Upk3b (Uroplakin-3b) in Mus musculus

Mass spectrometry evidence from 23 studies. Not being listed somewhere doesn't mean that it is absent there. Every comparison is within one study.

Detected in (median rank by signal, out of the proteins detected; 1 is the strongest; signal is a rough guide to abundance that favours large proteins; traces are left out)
large intestine  #800 of 7300 (1 study)
gonadal adipose tissue  #890 of 6400 (1 study)
stomach  #980 of 7100 (1 study)
MEF cells  #870 of 5100 (1 study)
small intestine  #1400 of 5200 (1 study)
subcutaneous white adipose tissue  #1600 of 6100 (1 study)
visceral adipose tissue  #1600 of 6300 (2 studies, 1100 to 2100)
lung fibroblasts  #2200 of 7100 (1 study)
spleen  #3300 of 7800 (2 studies, 390 to 6300)
pericytes  #2700 of 5000 (1 study)
right atrium  #2900 of 5500 (1 study)
left atrium  #3100 of 5500 (1 study)
ovary  #3900 of 7900 (1 study)
cardiac outflow tract  #3800 of 6200 (1 study)
epididymal white adipose tissue  #4000 of 6700 (2 studies, 4000 to 4100)
lung  #4800 of 8200 (6 studies, 520 to 6200)
peritoneal macrophages  #4700 of 6800 (1 study)

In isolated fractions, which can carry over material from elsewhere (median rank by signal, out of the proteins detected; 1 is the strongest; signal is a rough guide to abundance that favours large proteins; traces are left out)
embryonic fibroblasts, cell surface  #130 of 570 (1 study)
urinary bladder, integral membranes  #340 of 1800 (1 study)
lung, extracellular vesicles  #760 of 2600 (1 study)

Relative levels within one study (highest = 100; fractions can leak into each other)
spleen 100, lung 96, bone marrow 92, brain 71, down to subcutaneous white adipose tissue 46

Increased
quiescent primary lung fibroblasts from mice, grown to confluence in culture; 32 °C vs 37 °C, both in 350 mOsm/l medium: 1.5-fold (n=2)

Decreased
adipocyte-derived extracellular vesicles from epididymal white adipose tissue of male C57BL/6J mice, isolated by ultracentrifugation; obese vs lean mice, ultracentrifugation-isolated AdEVs: 3-fold (n=4)
adipocyte-derived extracellular vesicles from epididymal white adipose tissue of male C57BL/6J mice, isolated by size-exclusion chromatography; obese vs lean mice, SEC-isolated AdEVs: 2.7-fold (n=4)
intestinal epithelial cells isolated from the colon of mice; wild-type Citrobacter rodentium infection vs uninfected: 1.7-fold (n=2)
whole lung of C57BL/6 mice; old (24 months) vs young (3 months): quantified only in young (n=4)
cultured NG2-positive pericytes from mouse skin; siRNA knockdown vs negative control siRNA: 4.4-fold (n=3)

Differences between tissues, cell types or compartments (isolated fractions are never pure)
heart tissue of mice; left atrium vs left ventricle: quantified only in left atrium (n=3)
heart tissue of mice; right atrium vs right ventricle: quantified only in right atrium (n=3)